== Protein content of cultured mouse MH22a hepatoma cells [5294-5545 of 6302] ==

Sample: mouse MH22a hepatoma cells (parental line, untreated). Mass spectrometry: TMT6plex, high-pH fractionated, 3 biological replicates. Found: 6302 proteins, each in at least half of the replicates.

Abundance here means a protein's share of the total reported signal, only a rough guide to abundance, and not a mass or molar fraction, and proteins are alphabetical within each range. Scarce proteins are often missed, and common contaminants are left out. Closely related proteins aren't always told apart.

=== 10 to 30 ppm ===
* Protein 9530068E07Rik (9530068E07Rik)
* ATP-dependent translocase ABCB1 (Abcb1a)
* Adenylate cyclase type 6 (Adcy6)
* Activity-dependent neuroprotector homeobox protein 2 (Adnp2)
* Protein argonaute-1 (Ago1)
* Cytosolic carboxypeptidase 1 (Agtpbp1)
* Aldehyde dehydrogenase family 1, subfamily A7 (Aldh1a7)
* Alpha-ketoglutarate-dependent dioxygenase alkB homolog 3 (Alkbh3)
* Alpha-ketoglutarate-dependent dioxygenase alkB homolog 6 (Alkbh6)
* E3 ubiquitin-protein ligase AMFR (Amfr)
* AP-4 complex subunit mu-1 (Ap4m1)
* AP-5 complex subunit beta-1 (Ap5b1)
* Amyloid protein-binding protein 2 (Appbp2)
* Cysteine protease ATG4B (Atg4b)
* ATR-interacting protein (Atrip)
* BRISC and BRCA1-A complex member 2 (Babam2)
* B-cell CLL/lymphoma 9-like protein (Bcl9l)
* BET1-like protein (Bet1l)
* Basic helix-loop-helix ARNT-like protein 1 (Bmal1)
* Glycoprotein-N-acetylgalactosamine 3-beta-galactosyltransferase 1 (C1galt1)
* Thyroid transcription factor 1-associated protein 26 (Ccdc59)
* Cyclin-K (Ccnk)
* Cyclin-L1 (Ccnl1)
* Cell division cycle-associated protein 3 (Cdca3)
* Cadherin-2 (Cdh2)
* Mitochondrial tRNA methylthiotransferase CDK5RAP1 (Cdk5rap1)
* Centrosomal protein of 41 kDa (Cep41)
* Cilia- and flagella-associated protein 298 (Cfap298)
* Cell growth regulator with RING finger domain protein 1 (Cgrrf1)
* E3 ubiquitin-protein ligase CHFR (Chfr)
* Collagen alpha-1(II) chain (Col2a1)
* COMM domain-containing protein 9 (Commd9)
* Heme A synthase COX15 (Cox15)
* Cellular retinoic acid-binding protein 2 (Crabp2)
* Rootletin (Crocc)
* CREB-regulated transcription coactivator 2 (Crtc2)
* Cleavage stimulation factor subunit 2 tau variant (Cstf2t)
* Cytochrome P450 CYP4F16 (Cyp4f16)
* D-2-hydroxyglutarate dehydrogenase, mitochondrial (D2hgdh)
* DDB1- and CUL4-associated factor 10 (Dcaf10)
* DDB1- and CUL4-associated factor 11 (Dcaf11)
* DCN1-like protein (Dcun1d3)
* Probable ATP-dependent RNA helicase DDX28 (Ddx28)
* Protein DENND6A (Dennd6a)
* Polyprenol dehydrogenase (Dhrsx)
* 2-oxoadipate dehydrogenase complex component E1 (Dhtkd1)
* Probable ATP-dependent RNA helicase DHX40 (Dhx40)
* Protein Dmrtc1c1 (Dmrtc1c1)
* Deoxyhypusine hydroxylase (Dohh)
* Protein dopey-1 (Dopey1)
* Dolichol-phosphate mannosyltransferase subunit 3 (Dpm3)
* Protein C-mannosyl-transferase DPY19L3 (Dpy19l3)
* Kinetochore-associated protein DSN1 homolog (Dsn1)
* Egl nine homolog 1 (Egln1)
* ELMO domain-containing protein 2 (Elmod2)
* Ectonucleoside triphosphate diphosphohydrolase 4 (Entpd4)
* Ephrin type-B receptor 4 (Ephb4)
* Ecotropic viral integration site 5 protein (Evi5)
* Exostosin-2 (Ext2)
* Exostoses (Multiple)-like 3 (Extl3)
* Protein Noxp20 (Fam114a1)
* Protein Fat1 (Fat1)
* Squalene synthase (Fdft1)
* Peptidyl-prolyl cis-trans isomerase FKBP7 (Fkbp7)
* Fibronectin (Fn1)
* Forkhead box protein O1 (Foxo1)
* Forkhead box protein P1 (Foxp1)
* FERM domain-containing protein 4B (Frmd4b)
* Tissue alpha-L-fucosidase (Fuca1)
* Fucosidase, alpha-L-2, plasma (Fuca2)
* Glutamine amidotransferase-like class 1 domain-containing protein 1 (Gatd1)
* Guanylate binding protein 1 (Gbp2b)
* GTP cyclohydrolase 1 (Gch1)
* Ganglioside-induced differentiation-associated protein 2 (Gdap2)
* Guided entry of tail-anchored proteins factor 1 (Get1)
* DNA replication complex GINS protein SLD5 (Gins4)
* Gene model 561, (NCBI) (Gm561)
* Guanine nucleotide-binding protein subunit alpha-11 (Gna11)
* Golgin subfamily A member 1 (Golga1)
* Glycerol-3-phosphate acyltransferase 4 (Gpat4)
* G protein-coupled receptor kinase 6 (Grk6)
* Glutathione S-transferase Mu 5 (Gstm5)
* General transcription factor IIH subunit 3 (Gtf2h3)
* Translation factor Guf1, mitochondrial (Guf1)
* HCLS1-associated protein X-1 (Hax1)
* Heparan-alpha-glucosaminide N-acetyltransferase (Hgsnat)
* Non-histone chromosomal protein HMG-14 (Hmgn1)
* Intraflagellar transport protein 81 homolog (Ift81)
* Immunity-related GTPase family M protein 3 (Igtp)
* Histone acetyltransferase KAT6B (Kat6b)
* Kazrin (Kazn)
* Alpha-ketoglutarate dehydrogenase component 4 (Kgd4)
* Kinesin-like protein KIF24 (Kif24)
* Krueppel-like factor 13 (Klf13)
* Ladinin-1 (Lad1)
* Protein LLP homolog (Llph)
* VIP36-like protein (Lman2l)
* Phosphatidate phosphatase LPIN1 (Lpin1)
* Phosphatidate phosphatase LPIN2 (Lpin2)
* Leucine-rich repeat protein 1 (Lrr1)
* Leucine-rich repeat serine/threonine-protein kinase 1 (Lrrk1)
* Leucine zipper transcription factor-like protein 1 (Lztfl1)
* Mitogen-activated protein kinase kinase kinase 1 (Map3k1)
* Microtubule-associated serine/threonine-protein kinase 2 (Mast2)
* MAU2 chromatid cohesion factor homolog (Mau2)
* DNA helicase MCM8 (Mcm8)
* Midkine (Mdk)
* MTOR-associated protein MEAK7 (Meak7)
* Myocyte-specific enhancer factor 2D (Mef2d)
* Hepatocyte growth factor receptor (Met)
* Alpha-1,6-mannosyl-glycoprotein 2-beta-N-acetylglucosaminyltransferase (Mgat2)
* Mesoderm induction early response protein 1 (Mier1)
* Myeloid leukemia factor 2 (Mlf2)
* MOB-like protein phocein (Mob4)
* MAGUK p55 subfamily member 3 (Mpp3)
* MRN complex-interacting protein (Mrnip)
* Large ribosomal subunit protein uL14m (Mrpl14)
* Small ribosomal subunit protein mS40 (Mrps18b)
* Mitochondrial peptide methionine sulfoxide reductase (Msra)
* Myotubularin-related protein 3 (Mtmr3)
* Peptide chain release factor 1-like, mitochondrial (Mtrf1l)
* Metaxin-2 (Mtx2)
* Myosin regulatory light polypeptide 9 (Myl9)
* Unconventional myosin-IXa (Myo9a)
* SOSS complex subunit B2 (Nabp1)
* Arylamine N-acetyltransferase 2 (Nat2)
* Protein Nav2 (Nav2)
* Neurochondrin (Ncdn)
* NADH dehydrogenase [ubiquinone] 1 beta subcomplex subunit 7 (Ndufb7)
* Protein Neb (Neb)
* Nuclear factor of activated T-cells, cytoplasmic 2 (Nfatc2)
* Ninein (Nin)
* Apoptosis repressor interacting with CARD (Nol3)
* H/ACA ribonucleoprotein complex subunit 3 (Nop10)
* Nuclear receptor subfamily 2 group C member 1 (Nr2c1)
* Nuclear receptor 2C2-associated protein (Nr2c2ap)
* Non-SMC element 1 homolog (S. cerevisiae), isoform CRA_b (Nsmce1)
* Tudor-interacting repair regulator protein (Nudt16l1)
* Acyl-coenzyme A diphosphatase NUDT19 (Nudt19)
* Oxysterol-binding protein-related protein 2 (Osbpl2)
* tRNA N6-adenosine threonylcarbamoyltransferase, mitochondrial (Osgepl1)
* Esterase OVCA2 (Ovca2)
* Polyadenylate-binding protein 1-like (Pabpc1l)
* Probable proline--tRNA ligase, mitochondrial (Pars2)
* POZ (BTB) and AT hook-containing zinc finger 1 (Patz1)
* Protein-L-isoaspartate O-methyltransferase domain-containing protein 1 (Pcmtd1)
* Programmed cell death protein 2-like (Pdcd2l)
* MCG54027, isoform CRA_a (Pdp1)
* Peroxisomal membrane protein PEX13 (Pex13)
* Peroxisomal biogenesis factor 3 (Pex3)
* Phosphatidylinositol 3-kinase regulatory subunit alpha (Pik3r1)
* PIN2/TERF1-interacting telomerase inhibitor 1 (Pinx1)
* Cytoplasmic phosphatidylinositol transfer protein 1 (Pitpnc1)
* Piwi-like protein 2 (Piwil2)
* Pleckstrin homology domain-containing family G member 5 (Plekhg5)
* Phospholipid phosphatase 3 (Plpp3)
* Polyamine-modulated factor 1 (Pmf1)
* Phosphomannomutase 1 (Pmm1)
* Postmeiotic segregation increased 1 (S. cerevisiae) (Pms1)
* Patatin-like phospholipase domain-containing protein 2 (Pnpla2)
* POC1 centriolar protein homolog A (Poc1a)
* Protein phosphatase 1L (Ppm1l)
* Protoporphyrinogen oxidase (Ppox)
* PR domain zinc finger protein 10 (Prdm10)
* Serine/threonine-protein kinase D3 (Prkd3)
* Proline-rich protein 5-like (Prr5l)
* Uncharacterized protein C11orf98 homolog (Q9D937)
* Queuine tRNA-ribosyltransferase accessory subunit 2 (Qtrt2)
* Coiled-coil domain-containing protein R3HCC1L (R3hcc1l)
* Ras-related protein Rab-40C (Rab40c)
* GEL complex subunit OPTI (Rab5if)
* Ras-related protein Rab-6B (Rab6b)
* Rab-like protein 2A (Rabl2)
* RAD51-associated protein 1 (Rad51ap1)
* DNA repair and recombination protein RAD54-like (Rad54l)
* Ras-related protein Rap-1A (Rap1a)
* DNA endonuclease RBBP8 (Rbbp8)
* Roquin-2 (Rc3h2)
* RCC1 and BTB domain-containing protein 2 (Rcbtb2)
* GTP-binding protein REM 1 (Rem1)
* Receptor-interacting serine/threonine-protein kinase 4 (Ripk4)
* Required for meiotic nuclear division protein 1 homolog (Rmnd1)
* E3 ubiquitin-protein ligase RMND5A (Rmnd5a)
* E3 ubiquitin-protein ligase RNF146 (Rnf146)
* E3 ubiquitin-protein ligase RNF181 (Rnf181)
* RIKEN cDNA 2610206B13, isoform CRA_b (Rnf219)
* E3 ubiquitin-protein ligase Rnf220 (Rnf220)
* RNA-binding protein with serine-rich domain 1 (Rnps1)
* Retinitis pigmentosa 9 protein homolog (rp9)
* Regulation of nuclear pre-mRNA domain-containing protein 1A (Rprd1a)
* Sterile alpha motif domain-containing protein 1 (Samd1)
* Store-operated calcium entry-associated regulatory factor (Saraf)
* Protein adenylyltransferase SelO, mitochondrial (Selenoo)
* Shugoshin 1 (Sgo1)
* Signal-induced proliferation-associated protein 1 (Sipa1)
* Solute carrier family 25 member 16 (Slc25a16)
* Sodium-independent sulfate anion transporter (Slc26a11)
* Solute carrier family 37 (Glycerol-3-phosphate transporter), member 3, isoform CRA_a (Slc37a3)
* Zinc transporter ZIP6 (Slc39a6)
* Transporter (Slc6a8)
* Sorting nexin-10 (Snx10)
* Sorting nexin-3 (Snx3)
* Ankyrin repeat domain-containing protein SOWAHB (Sowahb)
* Kinetochore protein Spc24 (Spc24)
* Sprouty-related, EVH1 domain-containing protein 1 (Spred1)
* SPRY domain-containing protein 7 (Spryd7)
* Protein Srcap (Srcap)
* Sterol regulatory element-binding protein 1 (Srebf1)
* Signal transducer and activator of transcription 5A (Stat5a)
* Sin3 histone deacetylase corepressor complex component SDS3 (Suds3)
* Histone-lysine N-methyltransferase SUV39H2 (Suv39h2)
* Syncoilin (Sync)
* TGF-beta-activated kinase 1 and MAP3K7-binding protein 2 (Tab2)
* Transcription initiation factor TFIID subunit 7 (Taf7)
* Transcription initiation factor TFIID subunit 8 (Taf8)
* Transport and Golgi organization 2 homolog (Tango2)
* TBC1 domain family member 22A (Tbc1d22a)
* TBC1 domain family member 25 (Tbc1d25)
* Ribosome quality control complex subunit TCF25 (Tcf25)
* CST complex subunit TEN1 (Ten1)
* T-lymphoma invasion and metastasis-inducing protein 1 (Tiam1)
* Serine/threonine-protein kinase tousled-like 1 (Tlk1)
* Transmembrane channel-like protein (Tmc6)
* Protein TMED8 (Tmed8)
* Transmembrane protein 120A (Tmem120a)
* Transmembrane protein 192 (Tmem192)
* Type 1 phosphatidylinositol 4,5-bisphosphate 4-phosphatase (Tmem55b)
* DGAT1/2-independent enzyme synthesizing storage lipids (Tmem68)
* Tumor necrosis factor alpha-induced protein 8 (Tnfaip8)
* TNFAIP3-interacting protein 1 (Tnip1)
* Torsin family 1, member A (Torsin A), isoform CRA_a (Tor1a)
* Tumor protein D52 (Tpd52)
* TNF receptor-associated factor 3 (Traf3)
* Translocating chain-associated membrane protein (Tram1)
* E3 ubiquitin-protein ligase TRIM41 (Trim41)
* Tetraspanin-31 (Tspan31)
* Tetratricopeptide repeat protein 14 (Ttc14)
* UBX domain-containing protein 2B (Ubxn2b)
* Protein unc-13 homolog B (Unc13b)
* Upstream stimulatory factor 2 (Usf2)
* Ubiquitin carboxyl-terminal hydrolase 38 (Usp38)
* Vesicle-associated membrane protein 8 (Vamp8)
* Villin-like protein (Vill)
* Vacuolar protein sorting-associated protein 72 homolog (Vps72)
* WD repeat-containing protein 90 (Wdr90)
* Protein Wnt-6 (Wnt6)
* E3 ubiquitin-protein ligase XIAP (Xiap)
* Zinc finger protein 346 (Zfp346)
* MCG1556, isoform CRA_b (Zfp407)
* Zinc finger protein 740 (Zfp740)
* Zinc finger protein 318 (Znf318)
* Protein zyg-11 homolog B (Zyg11b)